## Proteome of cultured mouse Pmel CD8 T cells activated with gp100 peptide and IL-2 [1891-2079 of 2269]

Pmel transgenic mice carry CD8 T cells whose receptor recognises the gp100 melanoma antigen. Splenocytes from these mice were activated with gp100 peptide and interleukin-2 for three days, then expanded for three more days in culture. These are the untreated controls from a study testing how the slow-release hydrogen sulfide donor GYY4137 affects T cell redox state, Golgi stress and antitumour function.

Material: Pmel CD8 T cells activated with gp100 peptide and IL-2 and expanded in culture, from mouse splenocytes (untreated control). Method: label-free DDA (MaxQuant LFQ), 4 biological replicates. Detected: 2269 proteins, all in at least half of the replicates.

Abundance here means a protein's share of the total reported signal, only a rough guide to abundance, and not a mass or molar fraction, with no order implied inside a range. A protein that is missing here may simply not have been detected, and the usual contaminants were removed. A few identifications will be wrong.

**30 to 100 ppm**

| gene | accession | protein name |
| --- | --- | --- |
| Aatf | Q9JKX4 | Protein AATF |
| Acbd3 | Q8BMP6 | Golgi resident protein GCP60 |
| Actr10 | Q9QZB7 | Actin-related protein 10 |
| Afg3l2/Afg3l1 | Q8JZQ2 | Mitochondrial inner membrane m-AAA protease component AFG3L2 |
| Appl1 | Q8K3H0 | DCC-interacting protein 13-alpha |
| Atpaf2 | Q91YY4 | ATP synthase mitochondrial F1 complex assembly factor 2 |
| Cdkn2aip | Q8BI72 | CDKN2A-interacting protein |
| Chlsn | Q9CXL3 | Cholesin |
| Cmas | Q99KK2 | N-acylneuraminate cytidylyltransferase |
| Cog5 | Q8C0L8 | Conserved oligomeric Golgi complex subunit 5 |
| Colgalt1 | Q8K297 | Procollagen galactosyltransferase 1 |
| Comtd1 | Q8BIG7 | Catechol O-methyltransferase domain-containing protein 1 |
| Cstf3 | Q99LI7 | Cleavage stimulation factor subunit 3 |
| Ctc1 | Q5SUQ9 | CST complex subunit CTC1 |
| Ctr9 | Q62018 | RNA polymerase-associated protein CTR9 homolog |
| Cul1 | Q9WTX6 | Cullin-1 |
| Ddrgk1 | Q80WW9 | DDRGK domain-containing protein 1 |
| Dnaaf5 | B9EJR8 | Dynein axonemal assembly factor 5 |
| Eea1 | Q8BL66 | Early endosome antigen 1 |
| Gbe1 | Q9D6Y9 | 1,4-alpha-glucan-branching enzyme |
| Gcat | O88986 | 2-amino-3-ketobutyrate coenzyme A ligase, mitochondrial |
| Grk6/Grk5 | O70293 | G protein-coupled receptor kinase 6 |
| Gsto1 | O09131 | Glutathione S-transferase omega-1 |
| Hddc2 | Q3SXD3 | 5'-deoxynucleotidase HDDC2 |
| Heatr3 | Q8BQM4 | HEAT repeat-containing protein 3 |
| Hgh1 | Q8C3I8 | Protein HGH1 homolog |
| Htatip2 | Q9Z2G9 | Protein HTATIP2 |
| Igf2r | Q07113 | Cation-independent mannose-6-phosphate receptor |
| Kpna1 | Q60960 | Importin subunit alpha-5 |
| Kpna6 | O35345 | Importin subunit alpha-7 |
| Lig3 | P97386 | DNA ligase 3 |
| Lrba | Q9ESE1 | Lipopolysaccharide-responsive and beige-like anchor protein |
| Mix23 | Q8R3Q6 | Protein MIX23 |
| Mob4 | Q6PEB6 | MOB-like protein phocein |
| Mov10 | P23249 | Putative helicase MOV-10 |
| Myo18a | Q9JMH9 | Unconventional myosin-XVIIIa |
| Myo1c | Q9WTI7 | Unconventional myosin-Ic |
| Ndufv2 | Q9D6J6 | NADH dehydrogenase [ubiquinone] flavoprotein 2, mitochondrial |
| Nfatc2 | Q60591 | Nuclear factor of activated T-cells, cytoplasmic 2 |
| Nol11 | Q8BJW5 | Nucleolar protein 11 |
| Papola/Papolb/Papolg | Q61183 | Poly(A) polymerase alpha |
| Parp2 | O88554 | Poly [ADP-ribose] polymerase 2 |
| Pelo | Q80X73 | Protein pelota homolog |
| Pik3cd | O35904 | Phosphatidylinositol 4,5-bisphosphate 3-kinase catalytic subunit delta isoform |
| Polr1c | P52432 | DNA-directed RNA polymerases I and III subunit RPAC1 |
| Ppm1f | Q8CGA0 | Protein phosphatase 1F |
| Prkar2a/Prkar2b | P12367 | cAMP-dependent protein kinase type II-alpha regulatory subunit |
| Prrc2c | Q3TLH4 | Protein PRRC2C |
| Ptk2b | Q9QVP9 | Protein-tyrosine kinase 2-beta |
| Rfk | Q8CFV9 | Riboflavin kinase |
| Rilpl2 | Q99LE1 | RILP-like protein 2 |
| Rin3 | P59729 | Ras and Rab interactor 3 |
| Rpl35 | Q6ZWV7 | Large ribosomal subunit protein uL29 |
| Rragc | Q99K70 | Ras-related GTP-binding protein C |
| Rtf1 | A2AQ19 | RNA polymerase-associated protein RTF1 homolog |
| Saal1 | Q9D2C2 | Protein SAAL1 |
| Scaf8 | Q6DID3 | SR-related and CTD-associated factor 8 |
| Scrib | Q80U72 | Protein scribble homolog |
| Sec11c | Q9D8V7 | Signal peptidase complex catalytic subunit SEC11C |
| Sec61a1 | P61620 | Protein transport protein Sec61 subunit alpha isoform 1 |
| Sel1l | Q9Z2G6 | Protein sel-1 homolog 1 |
| Serpine2 | Q07235 | Glia-derived nexin |
| Smap2 | Q7TN29 | Stromal membrane-associated protein 2 |
| Spag9 | Q58A65 | C-Jun-amino-terminal kinase-interacting protein 4 |
| Tbcd | Q8BYA0 | Tubulin-specific chaperone D |
| Tbcel | Q8C5W3 | Tubulin-specific chaperone cofactor E-like protein |
| Tgfb1 | P04202 | Transforming growth factor beta-1 proprotein |
| Virma | A2AIV2 | Protein virilizer homolog |
| Zc3h4 | Q6ZPZ3 | Zinc finger CCCH domain-containing protein 4 |

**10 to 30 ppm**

| gene | protein id | description |
| --- | --- | --- |
| Adnp | Q9Z103 | Activity-dependent neuroprotector homeobox protein |
| Anapc1 | P53995 | Anaphase-promoting complex subunit 1 |
| Anxa4 | P97429 | Annexin A4 |
| Apool | Q78IK4 | MICOS complex subunit Mic27 |
| Arap1 | Q4LDD4 | Arf-GAP with Rho-GAP domain, ANK repeat and PH domain-containing protein 1 |
| Arfgap2 | Q99K28 | ADP-ribosylation factor GTPase-activating protein 2 |
| Bcl2l13 | P59017 | Bcl-2-like protein 13 |
| Cbx1 | P83917 | Chromobox protein homolog 1 |
| Cd2bp2 | Q9CWK3 | CD2 antigen cytoplasmic tail-binding protein 2 |
| Cdca3 | Q99M54 | Cell division cycle-associated protein 3 |
| Cdca8 | Q8BHX3 | Borealin |
| Cdk11b | P24788 | Cyclin-dependent kinase 11B |
| Cds2 | Q99L43 | Phosphatidate cytidylyltransferase 2 |
| Chd1 | P40201 | Chromodomain-helicase-DNA-binding protein 1 |
| Clptm1 | Q8VBZ3 | Putative lipid scramblase CLPTM1 |
| Clpx | Q9JHS4 | ATP-dependent clpX-like chaperone, mitochondrial |
| Cnot6l | Q8VEG6 | CCR4-NOT transcription complex subunit 6-like |
| Coasy | Q9DBL7 | Bifunctional coenzyme A synthase |
| Cpsf1 | Q9EPU4 | Cleavage and polyadenylation specificity factor subunit 1 |
| Crot | Q9DC50 | Peroxisomal carnitine O-octanoyltransferase |
| Cul4a | Q3TCH7 | Cullin-4A |
| Cwc22 | Q8C5N3 | Pre-mRNA-splicing factor CWC22 homolog |
| Dap3 | Q9ER88 | Small ribosomal subunit protein mS29 |
| Dctn4 | Q8CBY8 | Dynactin subunit 4 |
| Dhodh | O35435 | Dihydroorotate dehydrogenase (quinone), mitochondrial |
| Dnmt3a | O88508 | DNA (cytosine-5)-methyltransferase 3A |
| Dpp9 | Q8BVG4 | Dipeptidyl peptidase 9 |
| Entpd5 | Q9WUZ9 | Ectonucleoside triphosphate diphosphohydrolase 5 |
| Epn1 | Q80VP1 | Epsin-1 |
| Erbin | Q80TH2 | Erbin |
| Exosc10 | P56960 | Exosome complex component 10 |
| Faah | O08914 | Fatty-acid amide hydrolase 1 |
| Fadd | Q61160 | FAS-associated death domain protein |
| Fnbp4 | Q6ZQ03 | Formin-binding protein 4 |
| Foxk1 | P42128 | Forkhead box protein K1 |
| Foxp1 | P58462 | Forkhead box protein P1 |
| Gbp3 | Q61107 | Guanylate-binding protein 3 |
| Git2 | Q9JLQ2 | ARF GTPase-activating protein GIT2 |
| Gmip | Q6PGG2 | GEM-interacting protein |
| Grsf1 | Q8C5Q4 | G-rich sequence factor 1 |
| Gtf2h4 | O70422 | General transcription factor IIH subunit 4 |
| Gtse1 | Q8R080 | G2 and S phase-expressed protein 1 |
| Hsd17b7 | O88736 | 3-keto-steroid reductase/17-beta-hydroxysteroid dehydrogenase 7 |
| Htatsf1 | Q8BGC0 | 17S U2 SnRNP complex component HTATSF1 |
| Inf2 | Q0GNC1 | Inverted formin-2 |
| IntS13 | Q8QZV7 | Integrator complex subunit 13 |
| Ints4 | Q8CIM8 | Integrator complex subunit 4 |
| Itm2b | O89051 | Integral membrane protein 2B |
| Kif4 | P33174 | Chromosome-associated kinesin KIF4 |
| Kntc1 | Q8C3Y4 | Kinetochore-associated protein 1 |
| Lipa | Q9Z0M5 | Lysosomal acid lipase/cholesteryl ester hydrolase |
| Lmnb2 | P21619 | Lamin-B2 |
| Lrch3 | Q8BVU0 | DISP complex protein LRCH3 |
| Map4k1 | P70218 | Mitogen-activated protein kinase kinase kinase kinase 1 |
| Map4k2 | Q61161 | Mitogen-activated protein kinase kinase kinase kinase 2 |
| Mavs | Q8VCF0 | Mitochondrial antiviral-signaling protein |
| Micos13 | Q8R404 | MICOS complex subunit MIC13 |
| Mmgt1 | Q8K273 | ER membrane protein complex subunit 5 |
| Mrpl1 | Q99N96 | Large ribosomal subunit protein uL1m |
| Mrpl47 | Q8K2Y7 | Large ribosomal subunit protein uL29m |
| Mrps35 | Q8BJZ4 | Small ribosomal subunit protein mS35 |
| Naga | Q9QWR8 | Alpha-N-acetylgalactosaminidase |
| Ncapd3 | Q6ZQK0 | Condensin-2 complex subunit D3 |
| Ncapg2 | Q6DFV1 | Condensin-2 complex subunit G2 |
| Nsmaf | O35242 | Protein FAN |
| Nt5dc1 | Q8C5P5 | 5'-nucleotidase domain-containing protein 1 |
| Nudcd1 | Q6PIP5 | NudC domain-containing protein 1 |
| Nup188 | Q6ZQH8 | Nucleoporin NUP188 |
| Oas3 | Q8VI93 | 2'-5'-oligoadenylate synthase 3 |
| Orc3 | Q9JK30 | Origin recognition complex subunit 3 |
| Pank2 | Q7M753 | Pantothenate kinase 2, mitochondrial |
| Parg | O88622 | Poly(ADP-ribose) glycohydrolase |
| Parp9 | Q8CAS9 | Protein mono-ADP-ribosyltransferase PARP9 |
| Pds5b | Q4VA53 | Sister chromatid cohesion protein PDS5 homolog B |
| Pdxp | P60487 | Chronophin |
| Pnpt1 | Q8K1R3 | Polyribonucleotide nucleotidyltransferase 1, mitochondrial |
| Polr2b | Q8CFI7 | DNA-directed RNA polymerase II subunit RPB2 |
| Ptgr2 | Q8VDQ1 | Prostaglandin reductase 2 |
| Pygl | Q9ET01 | Glycogen phosphorylase, liver form |
| Rab3gap2 | Q8BMG7 | Rab3 GTPase-activating protein non-catalytic subunit |
| Rabgap1l | A6H6A9 | Rab GTPase-activating protein 1-like |
| Rbm4/Rbm4b | Q8C7Q4 | RNA-binding protein 4 |
| Rftn1 | Q6A0D4 | Raftlin |
| Rif1 | Q6PR54 | Telomere-associated protein RIF1 |
| Ripk3 | Q9QZL0 | Receptor-interacting serine/threonine-protein kinase 3 |
| Rmdn3 | Q3UJU9 | Regulator of microtubule dynamics protein 3 |
| Rnf20 | Q5DTM8 | E3 ubiquitin-protein ligase BRE1A |
| Rpf2 | Q9JJ80 | Ribosome production factor 2 homolog |
| Rpl8 | P62918 | Large ribosomal subunit protein uL2 |
| Rpp30 | O88796 | Ribonuclease P protein subunit p30 |
| Rrp15 | Q9CYX7 | RRP15-like protein |
| Rrp1b | Q91YK2 | Ribosomal RNA processing protein 1 homolog B |
| Scpep1 | Q920A5 | Retinoid-inducible serine carboxypeptidase |
| Scyl1 | Q9EQC5 | N-terminal kinase-like protein |
| Selenoh | Q3UQA7 | Selenoprotein H |
| Sin3a | Q60520 | Paired amphipathic helix protein Sin3a |
| Slc4a7 | Q8BTY2 | Sodium bicarbonate cotransporter 3 |
| Smarcd2 | Q99JR8 | SWI/SNF-related matrix-associated actin-dependent regulator of chromatin subfamily D member 2 |
| Stambpl1 | Q76N33 | AMSH-like protease |
| Suz12 | Q80U70 | Polycomb protein Suz12 |
| Syap1 | Q9D5V6 | Synapse-associated protein 1 |
| Tdp1 | Q8BJ37 | Tyrosyl-DNA phosphodiesterase 1 |
| Tdp2 | Q9JJX7 | Tyrosyl-DNA phosphodiesterase 2 |
| Thoc2 | B1AZI6 | THO complex subunit 2 |
| Tmem165 | P52875 | Putative divalent cation/proton antiporter TMEM165 |
| Ttc5 | Q99LG4 | Tetratricopeptide repeat protein 5 |
| Tubgcp2 | Q921G8 | Gamma-tubulin complex component 2 |
| Txlna | Q6PAM1 | Alpha-taxilin |
| Uba3 | Q8C878 | NEDD8-activating enzyme E1 catalytic subunit |
| Ube4b | Q9ES00 | Ubiquitin conjugation factor E4 B |
| Ugdh | O70475 | UDP-glucose 6-dehydrogenase |
| Uhrf1 | Q8VDF2 | E3 ubiquitin-protein ligase UHRF1 |
| Urb1 | Q571H0 | Nucleolar pre-ribosomal-associated protein 1 |
| Utp14a | Q640M1 | U3 small nucleolar RNA-associated protein 14 homolog A |
| Utp20 | Q5XG71 | Small subunit processome component 20 homolog |
| Vac14 | Q80WQ2 | Protein VAC14 homolog |
| Washc4 | Q3UMB9 | WASH complex subunit 4 |
| Wbp11 | Q923D5 | WW domain-binding protein 11 |
| Wtap | Q9ER69 | Pre-mRNA-splicing regulator WTAP |
| Xdh | Q00519 | Xanthine dehydrogenase/oxidase |